## G3MZE0 (Ig-like domain-containing protein), Bos taurus

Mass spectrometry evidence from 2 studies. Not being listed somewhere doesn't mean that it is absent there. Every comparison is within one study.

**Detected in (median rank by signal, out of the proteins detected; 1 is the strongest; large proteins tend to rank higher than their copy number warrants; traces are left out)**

  blood plasma — #99 of 260 (1 study)
  milk — #130 of 400 (1 study)
  Brie cheese (microbial community with Bos taurus) — #310 of 1400 (1 study)
  cottage cheese (microbial community with Bos taurus) — #240 of 700 (1 study)
  yogurt (microbial community with Bos taurus) — #220 of 580 (1 study)